## C4B63_7g282 (RNA helicase), Trypanosoma cruzi [A0A2V2VUW4]

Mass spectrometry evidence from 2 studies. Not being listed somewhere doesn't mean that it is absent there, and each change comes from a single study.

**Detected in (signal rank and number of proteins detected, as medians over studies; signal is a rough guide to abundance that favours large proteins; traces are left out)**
- cultured cells | rank 1000 of 3200 (1 study)
- cultured cells (Trypanosoma cruzi with Rattus norvegicus) | rank 1900 of 3100 (1 study)

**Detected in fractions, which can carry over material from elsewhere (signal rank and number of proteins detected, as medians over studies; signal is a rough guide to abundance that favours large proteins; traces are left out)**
- cultured cells, soluble fraction | rank 500 of 2000 (1 study)

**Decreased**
- metacyclic trypomastigotes vs epimastigotes, in Trypanosoma cruzi Sylvio X10 metacyclic trypomastigotes purified from culture vs Trypanosoma cruzi Sylvio X10 epimastigotes from axenic culture: 2.6× (n=4)
- amastigotes vs epimastigotes, in Trypanosoma cruzi Sylvio X10 amastigotes purified from infected H9-C2 cardiomyocyte cultures vs Trypanosoma cruzi Sylvio X10 epimastigotes from axenic culture: 3× (n=4)
- cell-derived trypomastigotes vs epimastigotes, in Trypanosoma cruzi Sylvio X10 cell culture-derived trypomastigotes from infected H9-C2 cardiomyocyte cultures vs Trypanosoma cruzi Sylvio X10 epimastigotes from axenic culture: 1.9× (n=4)